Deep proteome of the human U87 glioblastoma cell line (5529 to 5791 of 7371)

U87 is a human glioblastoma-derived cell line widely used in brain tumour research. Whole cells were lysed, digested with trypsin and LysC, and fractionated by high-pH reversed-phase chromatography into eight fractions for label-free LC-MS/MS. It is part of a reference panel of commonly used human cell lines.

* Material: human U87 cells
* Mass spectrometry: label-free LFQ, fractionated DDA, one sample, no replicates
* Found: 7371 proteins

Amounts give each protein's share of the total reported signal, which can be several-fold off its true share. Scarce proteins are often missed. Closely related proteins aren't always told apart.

5529. KPTN (KICSTOR complex protein kaptin) [Q9Y664] — 4.9 ppm
5530. TOX2 (TOX high mobility group box family member 2) [Q96NM4] — 4.9 ppm
5531. LIAS (Lipoyl synthase, mitochondrial) [O43766] — 4.9 ppm
5532. SLC67A1 (Solute carrier family 67 member A1) [Q96BI1] — 4.9 ppm
5533. GMEB2 (Glucocorticoid modulatory element-binding protein 2) [Q9UKD1] — 4.9 ppm
5534. SLC25A46 (Mitochondrial outer membrane protein SLC25A46) [Q96AG3] — 4.9 ppm
5535. SLC6A6 (Sodium- and chloride-dependent taurine transporter) [P31641] — 4.9 ppm
5536. TRIAP1 (TP53-regulated inhibitor of apoptosis 1) [O43715] — 4.9 ppm
5537. SPP1 (Osteopontin) [P10451] — 4.9 ppm
5538. RPP21 (Ribonuclease P protein subunit p21) [Q9H633] — 4.9 ppm
5539. HSF1 (Heat shock factor protein 1) [Q00613] — 4.9 ppm
5540. GNB1L (Guanine nucleotide-binding protein subunit beta-like protein 1) [Q9BYB4] — 4.9 ppm
5541. ZNF593 (Zinc finger protein 593) [O00488] — 4.9 ppm
5542. LPCAT4 (Lysophospholipid acyltransferase LPCAT4) [Q643R3] — 4.9 ppm
5543. WWTR1 (WW domain-containing transcription regulator protein 1) [Q9GZV5] — 4.8 ppm
5544. COMMD3 (COMM domain-containing protein 3) [Q9UBI1] — 4.8 ppm
5545. AHCYL2 (Adenosylhomocysteinase 3) [Q96HN2] — 4.8 ppm
5546. BNIP3L (BCL2/adenovirus E1B 19 kDa protein-interacting protein 3-like) [O60238] — 4.8 ppm
5547. C19orf47 (Uncharacterized protein C19orf47) [Q8N9M1] — 4.8 ppm
5548. DYM (Dymeclin) [Q7RTS9] — 4.8 ppm
5549. FRMD8 (FERM domain-containing protein 8) [Q9BZ67] — 4.8 ppm
5550. SDHAF4 (Succinate dehydrogenase assembly factor 4, mitochondrial) [Q5VUM1] — 4.8 ppm
5551. SATB2 (DNA-binding protein SATB) [C9JR56] — 4.8 ppm
5552. MFSD1 (Lysosomal dipeptide transporter MFSD1) [Q9H3U5] — 4.8 ppm
5553. ANKIB1 (Ankyrin repeat and IBR domain-containing protein 1) [Q9P2G1] — 4.8 ppm
5554. RNF220 (E3 ubiquitin-protein ligase RNF220) [Q5VTB9] — 4.8 ppm
5555. FDFT1 (Squalene synthase) [P37268] — 4.8 ppm
5556. IFT22 (Intraflagellar transport protein 22 homolog) [Q9H7X7] — 4.8 ppm
5557. MTSS2 (Protein MTSS 2) [Q765P7] — 4.8 ppm
5558. ABHD16A (Phosphatidylserine lipase ABHD16A) [O95870] — 4.8 ppm
5559. MELK (Maternal embryonic leucine zipper kinase) [Q14680] — 4.8 ppm
5560. CKAP2L (Cytoskeleton-associated protein 2-like) [Q8IYA6] — 4.8 ppm
5561. B2R4A2 (Cytochrome b-c1 complex subunit 7) — 4.8 ppm
5562. DHRS11 (Dehydrogenase/reductase SDR family member 11) [Q6UWP2] — 4.8 ppm
5563. CXXC1 (CXXC-type zinc finger protein 1) [Q9P0U4] — 4.8 ppm
5564. UBE2B (Ubiquitin-conjugating enzyme E2 B) [P63146] — 4.8 ppm
5565. FBN1 (Fibrillin-1) [P35555] — 4.8 ppm
5566. SMG5 (Nonsense-mediated mRNA decay factor SMG5) [Q9UPR3] — 4.8 ppm
5567. DHRS3 (Short-chain dehydrogenase/reductase 3) [O75911] — 4.8 ppm
5568. NEPRO (Nucleolus and neural progenitor protein) [Q6NW34] — 4.7 ppm
5569. EIF4ENIF1 (Eukaryotic translation initiation factor 4E transporter) [Q9NRA8] — 4.7 ppm
5570. PARP2 (Poly [ADP-ribose] polymerase 2) [Q9UGN5] — 4.7 ppm
5571. UNC93B1 (Protein unc-93 homolog B1) [Q9H1C4] — 4.7 ppm
5572. EMC10 (ER membrane protein complex subunit 10) [Q5UCC4] — 4.7 ppm
5573. RBIS (Ribosomal biogenesis factor) [Q8N0T1] — 4.7 ppm
5574. GNPTG (N-acetylglucosamine-1-phosphotransferase subunit gamma) [Q9UJJ9] — 4.7 ppm
5575. TRAPPC2/TRAPPC2B (Trafficking protein particle complex subunit 2) [P0DI81] — 4.7 ppm
5576. TCEAL1 (Transcription elongation factor A protein-like 1) [Q15170] — 4.7 ppm
5577. RBSN (Rabenosyn-5) [Q9H1K0] — 4.7 ppm
5578. DMXL1 (DmX-like protein 1) [Q9Y485] — 4.7 ppm
5579. TCAF2 (TRPM8 channel-associated factor 2) [A6NFQ2] — 4.7 ppm
5580. CEP164 (Centrosomal protein of 164 kDa) [Q9UPV0] — 4.7 ppm
5581. BARGIN (Bargin) [Q6ZT62] — 4.7 ppm
5582. DHX34 (Probable ATP-dependent RNA helicase DHX34) [Q14147] — 4.7 ppm
5583. CLP1 (Polyribonucleotide 5'-hydroxyl-kinase Clp1) [Q92989] — 4.7 ppm
5584. TRABD (TraB domain-containing protein) [Q9H4I3] — 4.7 ppm
5585. HYCC1 (Hyccin) [Q9BYI3] — 4.7 ppm
5586. RAD18 (E3 ubiquitin-protein ligase RAD18) [Q9NS91] — 4.7 ppm
5587. GNA12 (Guanine nucleotide-binding protein subunit alpha-12) [Q03113] — 4.7 ppm
5588. MMACHC (Cyanocobalamin reductase / alkylcobalamin dealkylase) [Q9Y4U1] — 4.7 ppm
5589. ZNF629 (Zinc finger protein 629) [Q9UEG4] — 4.7 ppm
5590. ZMYND11 (Zinc finger MYND domain-containing protein 11) [Q15326] — 4.7 ppm
5591. NBEAL1 (Neurobeachin-like protein 1) [Q6ZS30] — 4.7 ppm
5592. PTPMT1 (Phosphatidylglycerophosphatase and protein-tyrosine phosphatase 1) [Q8WUK0] — 4.7 ppm
5593. FYN (Tyrosine-protein kinase Fyn) [P06241] — 4.6 ppm
5594. AGTPBP1 (Cytosolic carboxypeptidase 1) [Q9UPW5] — 4.6 ppm
5595. ANAPC10 (Anaphase-promoting complex subunit 10) [Q9UM13] — 4.6 ppm
5596. ITFG1 (T-cell immunomodulatory protein) [Q8TB96] — 4.6 ppm
5597. B4GALT6 (Beta-1,4-galactosyltransferase 6) [Q9UBX8] — 4.6 ppm
5598. MED11 (Mediator of RNA polymerase II transcription subunit 11) [Q9P086] — 4.6 ppm
5599. METTL17 (Ribosome assembly protein METTL17, mitochondrial) [Q9H7H0] — 4.6 ppm
5600. ATP6AP1 (V-type proton ATPase subunit S1) [Q15904] — 4.6 ppm
5601. PRKRIP1 (PRKR-interacting protein 1) [Q9H875] — 4.6 ppm
5602. SHROOM3 (Protein Shroom3) [Q8TF72] — 4.6 ppm
5603. PAG1 (Phosphoprotein associated with glycosphingolipid-enriched microdomains 1) [Q9NWQ8] — 4.6 ppm
5604. SQLE (Squalene monooxygenase) [Q14534] — 4.6 ppm
5605. LAMB2 (Laminin subunit beta-2) [P55268] — 4.6 ppm
5606. NOPCHAP1 (NOP protein chaperone 1) [Q8N5I9] — 4.6 ppm
5607. B3KQ18 (Alpha-1,3-mannosyl-glycoprotein 2-beta-N-acetylglucosaminyltransferase) — 4.6 ppm
5608. C7orf25 (UPF0415 protein C7orf25) [Q9BPX7] — 4.6 ppm
5609. MIS18A (Protein Mis18-alpha) [Q9NYP9] — 4.6 ppm
5610. SLC30A6 (Zinc transporter 6) [Q6NXT4] — 4.6 ppm
5611. ARRB2 (Beta-arrestin-2) [P32121] — 4.6 ppm
5612. ZMAT2 (Zinc finger matrin-type protein 2) [Q96NC0] — 4.6 ppm
5613. ZFYVE26 (Zinc finger FYVE domain-containing protein 26) [Q68DK2] — 4.6 ppm
5614. DMXL2 (DmX-like protein 2) [Q8TDJ6] — 4.6 ppm
5615. ARL6 (ADP-ribosylation factor-like protein 6) [Q9H0F7] — 4.6 ppm
5616. PIGO (GPI ethanolamine phosphate transferase 3, catalytic subunit) [Q8TEQ8] — 4.6 ppm
5617. AKAP17A (A-kinase anchor protein 17A) [Q02040] — 4.6 ppm
5618. TSEN15 (tRNA-splicing endonuclease subunit Sen15) [Q8WW01] — 4.5 ppm
5619. KCTD9 (BTB/POZ domain-containing protein KCTD9) [Q7L273] — 4.5 ppm
5620. HSD17B7 (3-keto-steroid reductase/17-beta-hydroxysteroid dehydrogenase 7) [P56937] — 4.5 ppm
5621. SUDS3 (Sin3 histone deacetylase corepressor complex component SDS3) [Q9H7L9] — 4.5 ppm
5622. MIGA2 (Mitoguardin 2) [Q7L4E1] — 4.5 ppm
5623. MRGBP (MRG/MORF4L-binding protein) [Q9NV56] — 4.5 ppm
5624. TCF12 (Transcription factor 12) [Q99081] — 4.5 ppm
5625. POLR3B (DNA-directed RNA polymerase III subunit RPC2) [Q9NW08] — 4.5 ppm
5626. RNF121 (E3 ubiquitin ligase RNF121) [Q9H920] — 4.5 ppm
5627. ARL15 (ADP-ribosylation factor-like protein 15) [Q9NXU5] — 4.5 ppm
5628. PIP5K1C (Phosphatidylinositol 4-phosphate 5-kinase type-1 gamma) [O60331] — 4.5 ppm
5629. TARS3 (Threonine--tRNA ligase 2, cytoplasmic) [A2RTX5] — 4.5 ppm
5630. CYTH2 (Cytohesin-2) [Q99418] — 4.5 ppm
5631. ALG11 (GDP-Man:Man(3)GlcNAc(2)-PP-Dol alpha-1,2-mannosyltransferase) [Q2TAA5] — 4.5 ppm
5632. FBXO4 (F-box only protein 4) [Q9UKT5] — 4.5 ppm
5633. RUNX1 (Runt-related transcription factor 1) [Q01196] — 4.5 ppm
5634. SBF2 (Myotubularin-related protein 13) [Q86WG5] — 4.5 ppm
5635. CDCA5 (Sororin) [Q96FF9] — 4.5 ppm
5636. ALKBH4 (Alpha-ketoglutarate-dependent dioxygenase alkB homolog 4) [Q9NXW9] — 4.5 ppm
5637. NSL1 (Kinetochore-associated protein NSL1 homolog) [Q96IY1] — 4.5 ppm
5638. KIF14 (Kinesin-like protein KIF14) [Q15058] — 4.5 ppm
5639. PAK1 (Serine/threonine-protein kinase PAK 1) [Q13153] — 4.5 ppm
5640. JMJD1C (Probable JmjC domain-containing histone demethylation protein 2C) [Q15652] — 4.5 ppm
5641. ZNF830 (Zinc finger protein 830) [Q96NB3] — 4.5 ppm
5642. DIP2C (Disco-interacting protein 2 homolog C) [Q9Y2E4] — 4.5 ppm
5643. MTMR14 (Phosphatidylinositol-3,5-bisphosphate 3-phosphatase MTMR14) [Q8NCE2] — 4.5 ppm
5644. NPM2 (Nucleoplasmin-2) [Q86SE8] — 4.4 ppm
5645. SMARCD3 (SWI/SNF-related matrix-associated actin-dependent regulator of chromatin subfamily D member 3) [Q6STE5] — 4.4 ppm
5646. KATNAL1 (Katanin p60 ATPase-containing subunit A-like 1) [Q9BW62] — 4.4 ppm
5647. NGRN (Neugrin) [Q9NPE2] — 4.4 ppm
5648. PAGR1 (PAXIP1-associated glutamate-rich protein 1) [Q9BTK6] — 4.4 ppm
5649. FOXJ3 (Forkhead box protein J3) [Q9UPW0] — 4.4 ppm
5650. PHACTR2 (Phosphatase and actin regulator 2) [O75167] — 4.4 ppm
5651. YAE1 (Protein YAE1 homolog) [Q9NRH1] — 4.4 ppm
5652. CCDC8 (Coiled-coil domain-containing protein 8) [Q9H0W5] — 4.4 ppm
5653. SECISBP2 (Selenocysteine insertion sequence-binding protein 2) [Q96T21] — 4.4 ppm
5654. IREB2 (Iron-responsive element-binding protein 2) [P48200] — 4.4 ppm
5655. COL1A1 [D3DTX7] — 4.4 ppm
5656. COMMD6 (COMM domain-containing protein 6) [Q7Z4G1] — 4.4 ppm
5657. WRAP53 (Telomerase Cajal body protein 1) [Q9BUR4] — 4.4 ppm
5658. PXK (PX domain-containing protein kinase-like protein) [Q7Z7A4] — 4.4 ppm
5659. IRAK3 (Interleukin-1 receptor-associated kinase 3) [Q9Y616] — 4.4 ppm
5660. BRD1 (BRD1 protein) [Q86X06] — 4.4 ppm
5661. OMA1 (Metalloendopeptidase OMA1, mitochondrial) [Q96E52] — 4.4 ppm
5662. OSCP1 (Protein OSCP1) [Q8WVF1] — 4.4 ppm
5663. CRYL1 (Lambda-crystallin homolog) [Q9Y2S2] — 4.4 ppm
5664. NUDT3 (Diphosphoinositol polyphosphate phosphohydrolase 1) [O95989] — 4.4 ppm
5665. EIF4EBP2 (Eukaryotic translation initiation factor 4E-binding protein 2) [Q13542] — 4.4 ppm
5666. FDX2 (Ferredoxin-2, mitochondrial) [Q6P4F2] — 4.4 ppm
5667. WDR35 (WD repeat-containing protein 35) [Q9P2L0] — 4.4 ppm
5668. FBXW11 (F-box/WD repeat-containing protein 11) [Q9UKB1] — 4.4 ppm
5669. CCND1 (G1/S-specific cyclin-D1) [P24385] — 4.4 ppm
5670. CADPS2 (Calcium-dependent secretion activator 2) [Q86UW7] — 4.4 ppm
5671. C5orf22 (UPF0489 protein C5orf22) [Q49AR2] — 4.4 ppm
5672. DCTN5 (Dynactin subunit 5) [Q9BTE1] — 4.3 ppm
5673. PPP4R3B (Serine/threonine-protein phosphatase 4 regulatory subunit 3B) [Q5MIZ7] — 4.3 ppm
5674. NDUFAF6 (NADH dehydrogenase (ubiquinone) complex I, assembly factor 6) [Q330K2] — 4.3 ppm
5675. ENG (Endoglin) [P17813] — 4.3 ppm
5676. GSKIP (GSK3B-interacting protein) [Q9P0R6] — 4.3 ppm
5677. GDAP2 (Ganglioside-induced differentiation-associated protein 2) [Q9NXN4] — 4.3 ppm
5678. DMAC2 (Distal membrane-arm assembly complex protein 2) [Q9NW81] — 4.3 ppm
5679. VAMP4 (Vesicle-associated membrane protein 4) [O75379] — 4.3 ppm
5680. BRF1 (Transcription factor IIIB 90 kDa subunit) [Q92994] — 4.3 ppm
5681. BRAF (Serine/threonine-protein kinase B-raf) [P15056] — 4.3 ppm
5682. AAMDC (Mth938 domain-containing protein) [Q9H7C9] — 4.3 ppm
5683. ZNF280C (Zinc finger protein 280C) [Q8ND82] — 4.3 ppm
5684. SFT2D2 (Vesicle transport protein SFT2B) [O95562] — 4.3 ppm
5685. RNF7 (RING-box protein 2) [Q9UBF6] — 4.3 ppm
5686. ARHGEF5 (Rho guanine nucleotide exchange factor 5) [Q12774] — 4.3 ppm
5687. CDC45 (Cell division control protein 45 homolog) [O75419] — 4.3 ppm
5688. RAB3A (Ras-related protein Rab-3A) [P20336] — 4.3 ppm
5689. CACUL1 (CDK2-associated and cullin domain-containing protein 1) [Q86Y37] — 4.3 ppm
5690. SLC7A6 (Y+L amino acid transporter 2) [Q92536] — 4.3 ppm
5691. WNT5A (Protein Wnt-5a) [P41221] — 4.3 ppm
5692. FUNDC1 (FUN14 domain-containing protein 1) [Q8IVP5] — 4.3 ppm
5693. IDUA (Alpha-L-iduronidase) [P35475] — 4.3 ppm
5694. LHFPL2 (LHFPL tetraspan subfamily member 2 protein) [Q6ZUX7] — 4.3 ppm
5695. NME4 (Nucleoside diphosphate kinase, mitochondrial) [O00746] — 4.3 ppm
5696. GABRA5 (Gamma-aminobutyric acid receptor subunit alpha-5) [P31644] — 4.3 ppm
5697. BCL7C (B-cell CLL/lymphoma 7 protein family member C) [Q8WUZ0] — 4.3 ppm
5698. PCOLN3 [D3DX81] — 4.3 ppm
5699. ARFRP1 (ADP-ribosylation factor-related protein 1) [Q13795] — 4.3 ppm
5700. PLEKHO1 (Pleckstrin homology domain-containing family O member 1) [Q53GL0] — 4.3 ppm
5701. MRPL35 (Large ribosomal subunit protein bL35m) [Q9NZE8] — 4.3 ppm
5702. ZMIZ2 (Zinc finger MIZ domain-containing protein 2) [Q8NF64] — 4.2 ppm
5703. GDE1 (Glycerophosphodiester phosphodiesterase 1) [Q9NZC3] — 4.2 ppm
5704. KLHL22 (Kelch-like protein 22) [Q53GT1] — 4.2 ppm
5705. WBP4 (WW domain-binding protein 4) [O75554] — 4.2 ppm
5706. RABGAP1L (Rab GTPase-activating protein 1-like) [Q5R372] — 4.2 ppm
5707. PIGW (Glucosaminyl-phosphatidylinositol-acyltransferase PIGW) [Q7Z7B1] — 4.2 ppm
5708. CBLB (E3 ubiquitin-protein ligase CBL-B) [Q13191] — 4.2 ppm
5709. TMEM69 (Transmembrane protein 69) [Q5SWH9] — 4.2 ppm
5710. FGF2 (Fibroblast growth factor 2) [P09038] — 4.2 ppm
5711. ALG10/ALG10B (Dol-P-Glc:Glc(2)Man(9)GlcNAc(2)-PP-Dol alpha-1,2-glucosyltransferase) [Q5BKT4] — 4.2 ppm
5712. ANGEL2 (Protein angel homolog 2) [Q5VTE6] — 4.2 ppm
5713. RXRB (Retinoic acid receptor RXR-beta) [P28702] — 4.2 ppm
5714. NEO1 (Neogenin) [Q92859] — 4.2 ppm
5715. SESTD1 (SEC14 domain and spectrin repeat-containing protein 1) [Q86VW0] — 4.2 ppm
5716. DHX35 (Probable ATP-dependent RNA helicase DHX35) [Q9H5Z1] — 4.2 ppm
5717. RANGRF (Ran guanine nucleotide release factor) [Q9HD47] — 4.2 ppm
5718. THAP11 (THAP domain-containing protein 11) [Q96EK4] — 4.2 ppm
5719. CWC25 (Pre-mRNA-splicing factor CWC25 homolog) [Q9NXE8] — 4.2 ppm
5720. OSTC (Oligosaccharyltransferase complex subunit OSTC) [Q9NRP0] — 4.2 ppm
5721. ATP11B (Phospholipid-transporting ATPase IF) [Q9Y2G3] — 4.2 ppm
5722. MED4 (Mediator of RNA polymerase II transcription subunit 4) [Q9NPJ6] — 4.2 ppm
5723. GSTCD (Glutathione S-transferase C-terminal domain-containing protein) [Q8NEC7] — 4.2 ppm
5724. FKBP11 (Peptidyl-prolyl cis-trans isomerase FKBP11) [Q9NYL4] — 4.1 ppm
5725. USP22 (Ubiquitin carboxyl-terminal hydrolase 22) [Q9UPT9] — 4.1 ppm
5726. ADAM17 (Disintegrin and metalloproteinase domain-containing protein 17) [P78536] — 4.1 ppm
5727. REEP6 (Receptor expression-enhancing protein 6) [Q96HR9] — 4.1 ppm
5728. USP3 (Ubiquitin carboxyl-terminal hydrolase 3) [Q9Y6I4] — 4.1 ppm
5729. EYA4 (Protein phosphatase EYA4) [O95677] — 4.1 ppm
5730. PCLAF (PCNA-associated factor) [Q15004] — 4.1 ppm
5731. PARP10 (Poly [ADP-ribose] polymerase) [A2RUM0] — 4.1 ppm
5732. RAI1 (Retinoic acid-induced protein 1) [Q7Z5J4] — 4.1 ppm
5733. TMEM63A (Mechanosensitive cation channel TMEM63A) [O94886] — 4.1 ppm
5734. DGCR8 (Microprocessor complex subunit DGCR8) [Q8WYQ5] — 4.1 ppm
5735. ZNF217 (Zinc finger protein 217) [O75362] — 4.1 ppm
5736. DUS1L (tRNA-dihydrouridine(16/17) synthase [NAD(P)(+)]-like) [Q6P1R4] — 4.1 ppm
5737. SSNA1 (Microtubule nucleation factor SSNA1) [O43805] — 4.1 ppm
5738. ZFTRAF1 (Zinc finger TRAF-type-containing protein 1) [P0DTL6] — 4.1 ppm
5739. TRIM59 (Tripartite motif-containing protein 59) [Q8IWR1] — 4.1 ppm
5740. SPATA20 (Spermatogenesis-associated protein 20) [Q8TB22] — 4.1 ppm
5741. USP53 (Ubiquitin carboxyl-terminal hydrolase 53) [Q70EK8] — 4.1 ppm
5742. KAT2A (Histone acetyltransferase KAT2A) [Q92830] — 4.1 ppm
5743. WDR83 (WD repeat domain-containing protein 83) [Q9BRX9] — 4.1 ppm
5744. TYW1 (S-adenosyl-L-methionine-dependent tRNA 4-demethylwyosine synthase TYW1) [Q9NV66] — 4.1 ppm
5745. NBR1 (Next to BRCA1 gene 1 protein) [Q14596] — 4.1 ppm
5746. ARL6IP6 (ADP-ribosylation factor-like protein 6-interacting protein 6) [Q8N6S5] — 4.1 ppm
5747. AFG1L (AFG1-like ATPase) [Q8WV93] — 4.1 ppm
5748. C3orf38 (Uncharacterized protein C3orf38) [Q5JPI3] — 4.1 ppm
5749. PEAK1 (Inactive tyrosine-protein kinase PEAK1) [Q9H792] — 4.1 ppm
5750. RHBDD1 (Rhomboid-related protein 4) [Q8TEB9] — 4.1 ppm
5751. C2orf69 (Mitochondrial protein C2orf69) [Q8N8R5] — 4.1 ppm
5752. FIGNL1 (Fidgetin-like protein 1) [Q6PIW4] — 4 ppm
5753. UQCC6 (Ubiquinol-cytochrome c reductase complex assembly factor 6) [Q69YU5] — 4 ppm
5754. NME3 (Nucleoside diphosphate kinase 3) [Q13232] — 4 ppm
5755. DNAJC21 (DnaJ homolog subfamily C member 21) [Q5F1R6] — 4 ppm
5756. TOP3A (DNA topoisomerase 3-alpha) [Q13472] — 4 ppm
5757. B3GLCT (Beta-1,3-glucosyltransferase) [Q6Y288] — 4 ppm
5758. FADS3 (Fatty acid desaturase 3) [Q9Y5Q0] — 4 ppm
5759. B4DVM9 ([histone H3]-trimethyl-L-lysine(4) demethylase) — 4 ppm
5760. UBAP1 (Ubiquitin-associated protein 1) [Q9NZ09] — 4 ppm
5761. A0A2R8Y611 — 4 ppm
5762. MDFIC (MyoD family inhibitor domain-containing protein) [Q9P1T7] — 4 ppm
5763. PNMA2 (Paraneoplastic antigen Ma2) [Q9UL42] — 4 ppm
5764. PLPP1 (Phospholipid phosphatase 1) [O14494] — 4 ppm
5765. TBC1D7 (TBC1 domain family member 7) [Q9P0N9] — 4 ppm
5766. MARVELD1 (MARVEL domain-containing protein 1) [Q9BSK0] — 4 ppm
5767. PKMYT1 (Membrane-associated tyrosine- and threonine-specific cdc2-inhibitory kinase) [Q99640] — 4 ppm
5768. RNASEH1 (Ribonuclease H1) [O60930] — 4 ppm
5769. POGK (Pogo transposable element with KRAB domain) [Q9P215] — 4 ppm
5770. INPP5B (Type II inositol 1,4,5-trisphosphate 5-phosphatase) [P32019] — 4 ppm
5771. SNX24 (Sorting nexin-24) [Q9Y343] — 4 ppm
5772. MYH16 (Putative uncharacterized protein MYH16) [Q9H6N6] — 4 ppm
5773. TSPAN13/TSPAN31 (Tetraspanin-13) [O95857] — 4 ppm
5774. B2R959 (cDNA, FLJ94229, highly similar to Homo sapiens heterogeneous nuclear ribonucleoprotein L (HNRPL),mRNA) — 4 ppm
5775. NABP2 (SOSS complex subunit B1) [Q9BQ15] — 4 ppm
5776. UBE3B (Ubiquitin-protein ligase E3B) [Q7Z3V4] — 4 ppm
5777. ATP11C (Phospholipid-transporting ATPase IG) [Q8NB49] — 4 ppm
5778. CENPU (Centromere protein U) [Q71F23] — 4 ppm
5779. SMIM7 (Small integral membrane protein 7) [Q9BQ49] — 4 ppm
5780. BOD1 (Biorientation of chromosomes in cell division protein 1) [Q96IK1] — 4 ppm
5781. UBE2E3 (Ubiquitin-conjugating enzyme E2 E3) [Q969T4] — 4 ppm
5782. ALKBH7 (Alpha-ketoglutarate-dependent dioxygenase alkB homolog 7, mitochondrial) [Q9BT30] — 3.9 ppm
5783. HEMK2 (Methyltransferase HEMK2) [Q9Y5N5] — 3.9 ppm
5784. TTF2 (Transcription termination factor 2) [Q9UNY4] — 3.9 ppm
5785. RNASET2 (Ribonuclease T2) [O00584] — 3.9 ppm
5786. LBH (Protein LBH) [Q53QV2] — 3.9 ppm
5787. AGPAT1 (1-acyl-sn-glycerol-3-phosphate acyltransferase alpha) [Q99943] — 3.9 ppm
5788. FRMD5 (FERM domain-containing protein 5) [Q7Z6J6] — 3.9 ppm
5789. ICE1 (Little elongation complex subunit 1) [Q9Y2F5] — 3.9 ppm
5790. ECT2 (Protein ECT2) [Q9H8V3] — 3.9 ppm
5791. SLC30A5 (Proton-coupled zinc antiporter SLC30A5) [Q8TAD4] — 3.9 ppm